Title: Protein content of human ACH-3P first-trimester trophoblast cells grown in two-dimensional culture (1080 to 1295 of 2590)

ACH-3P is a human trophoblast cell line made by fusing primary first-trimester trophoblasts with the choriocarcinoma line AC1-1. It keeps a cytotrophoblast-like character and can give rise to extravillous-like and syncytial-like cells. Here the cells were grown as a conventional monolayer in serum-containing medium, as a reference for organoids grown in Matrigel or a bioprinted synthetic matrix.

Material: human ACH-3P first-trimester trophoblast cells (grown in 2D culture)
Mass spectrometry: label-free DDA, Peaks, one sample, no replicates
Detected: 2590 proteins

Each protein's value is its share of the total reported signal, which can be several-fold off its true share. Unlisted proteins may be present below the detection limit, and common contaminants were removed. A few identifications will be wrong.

CRYZ [Q08257]: 82 ppm; HADHB [P55084]: 82 ppm; NAE1 [Q13564]: 82 ppm; FAM98B [Q52LJ0]: 82 ppm; EPS8L2 [Q9H6S3]: 82 ppm; SHTN1 [A0MZ66]: 81 ppm; TUBB4B [P68371]: 81 ppm; SRP14 [P37108]: 81 ppm.
GNL1 [P36915]: 80 ppm; BARGIN [Q6ZT62]: 80 ppm; SH3BP1 [Q9Y3L3]: 80 ppm; UBA2 [Q9UBT2]: 80 ppm; A0A7I2YQP7 (Proteasome subunit alpha type-2): 80 ppm; SUMO1 [P63165]: 79 ppm; SUMO1P1 [G2XKQ0]: 79 ppm; ARID1A [O14497]: 79 ppm.
NAP1L4 [Q99733]: 79 ppm; PMVK [Q15126]: 79 ppm; RRP1B [Q14684]: 79 ppm; FTSJ3 [Q8IY81]: 79 ppm; PRPF4 [O43172]: 78 ppm; ACP1 [P24666]: 78 ppm; ANXA7 [P20073]: 78 ppm; ILK [Q13418]: 78 ppm.
FN1 [P02751]: 78 ppm; ARPC4 [P59998]: 78 ppm; BCAM [P50895]: 78 ppm; RAE1 [P78406]: 78 ppm; DSN1 [Q5JW53]: 78 ppm; RAC1 [P63000]: 78 ppm; MAP2K1 [A0A8I5KYB4]: 78 ppm; DYNC1I2 [Q13409]: 78 ppm.
HIBCH [Q6NVY1]: 77 ppm; G3BP2 [Q9UN86]: 77 ppm; TBL3 [Q12788]: 77 ppm; PSMD9 [O00233]: 77 ppm; SNX18 [Q96RF0]: 77 ppm; GATD3 [P0DPI2]: 77 ppm; NIBAN1 [Q9BZQ8]: 77 ppm; PAFAH1B1 [P43034]: 77 ppm.
GPX8 [E7ETY7]: 76 ppm; PGRMC1 [O00264]: 76 ppm; ARMT1 [Q9H993]: 76 ppm; HPDL [Q96IR7]: 76 ppm; RANBP2 [P49792]: 76 ppm; RBM14 [Q96PK6]: 76 ppm; PMPCA [Q10713]: 76 ppm; H0YGG7 (ADP-ribosylation factor 1): 76 ppm.
DHTKD1 [Q96HY7]: 76 ppm; TCEA1 [A0A1W2PPZ5]: 76 ppm; EFHD2 [Q96C19]: 76 ppm; SRSF2 [Q01130]: 76 ppm; ELOC [Q15369]: 76 ppm; WDR43 [Q15061]: 76 ppm; LOC124900586 [Q6XYB5]: 75 ppm; IKBIP [Q70UQ0]: 75 ppm.
ABRACL [Q9P1F3]: 75 ppm; EIF4H [Q15056]: 75 ppm; DNPH1 [O43598]: 74 ppm; YWHAG [P61981]: 74 ppm; FAM50B [Q9Y247]: 74 ppm; ACSL3 [A0A7P0T8L6]: 74 ppm; NIBAN2 [Q96TA1]: 74 ppm; AP2A1 [O95782]: 74 ppm.
EML4 [Q9HC35]: 74 ppm; CCDC124 [Q96CT7]: 74 ppm; E7EWF7 (DCTN1 protein): 74 ppm; RPL31 [B7Z4C8]: 74 ppm; LAMP2 [P13473]: 73 ppm; HSPA14 [Q0VDF9]: 73 ppm; NOL6 [Q9H6R4]: 73 ppm; PRRC2C [E7EPN9]: 73 ppm.
P4HA2 [O15460]: 73 ppm; COPS5 [Q92905]: 73 ppm; CORO1C [Q9ULV4]: 73 ppm; IWS1 [Q96ST2]: 73 ppm; PYCR1 [P32322]: 73 ppm; SAP18 [H7BZW6]: 73 ppm; EIF2AK2 [P19525]: 73 ppm; IK [Q13123]: 73 ppm.
ACAT1 [P24752]: 73 ppm; AP2B1 [P63010]: 72 ppm; ANP32E [Q9BTT0]: 72 ppm; RAC2 [B1AH80]: 72 ppm; RAC3 [P60763]: 72 ppm; COX5B [P10606]: 72 ppm; SRP54 [P61011]: 72 ppm; UBE2H [P62256]: 72 ppm.
RPA2 [P15927]: 71 ppm; NEDD8-MDP1 [E9PS38]: 71 ppm; PSMB3 [P49720]: 71 ppm; RAB6B [Q9NRW1]: 71 ppm; IMMT [Q16891]: 71 ppm; ERMP1 [A0A8I5QJH1]: 71 ppm; PCNP [Q8WW12]: 71 ppm; ACOX1 [Q15067]: 71 ppm.
RRP1 [P56182]: 71 ppm; HM13 [Q8TCT9]: 70 ppm; ARHGAP1 [Q07960]: 70 ppm; SCP2 [P22307]: 70 ppm; TFG [A0A6Q8PGS4]: 70 ppm; MRPL4 [X6RAY8]: 70 ppm; RAB2A [P61019]: 70 ppm; NAT10 [Q9H0A0]: 70 ppm.
BOP1 [Q14137]: 70 ppm; MTX2 [C9JNK6]: 69 ppm; VPS26A [O75436]: 69 ppm; HIBADH [P31937]: 69 ppm; MRPL17 [Q9NRX2]: 69 ppm; DSC2 [Q02487]: 69 ppm; NDUFAF4 [Q9P032]: 69 ppm; PAXX [Q9BUH6]: 69 ppm.
CTSB [A0A7I2V440]: 69 ppm; DLG1 [Q12959]: 69 ppm; SNX5 [Q9Y5X3]: 69 ppm; JPT1 [Q9UK76]: 69 ppm; OGT [O15294]: 69 ppm; BCAS2 [O75934]: 68 ppm; COPS4 [Q9BT78]: 68 ppm; MRPL38 [Q96DV4]: 68 ppm.
ACACA [Q13085]: 68 ppm; MYO1C [O00159]: 68 ppm; TAGLN [Q01995]: 68 ppm; HMOX2 [P30519]: 68 ppm; AQR [O60306]: 68 ppm; RAB21 [Q9UL25]: 67 ppm; SLC39A14 [Q15043]: 67 ppm; RNH1 [P13489]: 67 ppm.
GPX1 [P07203]: 67 ppm; ABCF2 [Q9UG63]: 67 ppm; HSP90AB2P [Q58FF8]: 67 ppm; DDX47 [Q9H0S4]: 67 ppm; MRPL15 [E5RIZ4]: 67 ppm; ISG15 [A0A096LPJ4]: 66 ppm; NUP54 [Q7Z3B4]: 66 ppm; TFAP2C [Q92754]: 66 ppm.
MPHOSPH10 [A0A8Q3WK70]: 66 ppm; H1-4 [P10412]: 66 ppm; SNRPB2 [P08579]: 66 ppm; NDUFAB1 [O14561]: 65 ppm; WDR5 [P61964]: 65 ppm; SIGMAR1 [Q99720]: 65 ppm; SRA1 [Q9HD15]: 65 ppm; NOL9 [Q5SY16]: 65 ppm.
AATF [Q9NY61]: 65 ppm; SPAG9 [O60271]: 65 ppm; MRPS30 [Q9NP92]: 65 ppm; ENG [P17813]: 65 ppm; CIRBP [Q14011]: 65 ppm; SEC24C [G5EA31]: 65 ppm; HP1BP3 [Q5SSJ5]: 65 ppm; CDC5L [Q99459]: 65 ppm.
SAFB [Q15424]: 65 ppm; SNW1 [Q13573]: 65 ppm; TRA2B [P62995]: 64 ppm; UBE2G1 [P62253]: 64 ppm; ZFR [Q96KR1]: 64 ppm; A0A494C1T6 (Succinate dehydrogenase [ubiquinone] flavoprotein subunit, mitochondrial): 64 ppm; BCCIP [Q9P287]: 64 ppm; NUBP2 [Q9Y5Y2]: 64 ppm.
RUVBL2 [Q9Y230]: 64 ppm; GLB1 [P16278]: 64 ppm; PKP3 [Q9Y446]: 64 ppm; RBM17 [H0Y6J6]: 63 ppm; ARL8A [Q96BM9]: 63 ppm; ARL8B [Q9NVJ2]: 63 ppm; TTC1 [Q99614]: 63 ppm; DYNC1LI2 [O43237]: 63 ppm.
A0A7I2V2H3 (Proteasome subunit alpha type): 63 ppm; PPIE [Q9UNP9]: 63 ppm; DCP1A [Q9NPI6]: 63 ppm; RPS26P11 [Q5JNZ5]: 63 ppm; RPS26 [P62854]: 63 ppm; COLGALT1 [Q8NBJ5]: 62 ppm; TMEM214 [Q6NUQ4]: 62 ppm; PRDX2 [P32119]: 62 ppm.
NDUFA5 [A0A7I2V2W4]: 62 ppm; PPP2R2A [P63151]: 62 ppm; DPP3 [Q9NY33]: 62 ppm; NT5DC1 [Q5TFE4]: 62 ppm; GSN [P06396]: 62 ppm; YTHDC1 [Q96MU7]: 61 ppm; DDX24 [Q9GZR7]: 61 ppm; LAS1L [Q9Y4W2]: 61 ppm.
RO60 [P10155]: 61 ppm; TOP1MT [Q969P6]: 61 ppm; LYAR [Q9NX58]: 61 ppm; DUT [P33316]: 61 ppm; CORO1B [Q9BR76]: 61 ppm; ENO3 [P13929]: 61 ppm; CSDE1 [O75534]: 61 ppm; EMC1 [Q8N766]: 61 ppm.
MRPL53 [Q96EL3]: 61 ppm; HSD17B12 [Q53GQ0]: 61 ppm; NUP85 [J3KT10]: 61 ppm; WBP11 [Q9Y2W2]: 61 ppm; PLOD3 [O60568]: 61 ppm; HNRNPUL1 [Q9BUJ2]: 61 ppm; DNAJA2 [O60884]: 60 ppm; PDIA5 [Q14554]: 60 ppm.
ERLIN2 [E5RHW4]: 60 ppm; COPG1 [Q9Y678]: 60 ppm; CDK11A [Q9UQ88]: 60 ppm; BMS1 [Q14692]: 60 ppm; LDHAL6A [Q6ZMR3]: 60 ppm; LDHAL6B [Q9BYZ2]: 60 ppm; MRTO4 [Q9UKD2]: 60 ppm; UROD [P06132]: 60 ppm.
ILKAP [Q9H0C8]: 60 ppm; ATOX1 [E5RIM7]: 60 ppm; UBE2M [P61081]: 60 ppm; TRMT112 [Q9UI30]: 60 ppm; SSBP1 [Q04837]: 60 ppm; ZC3H11A [O75152]: 60 ppm; UBXN1 [E9PRQ7]: 59 ppm; RPL32 [F8W727]: 59 ppm.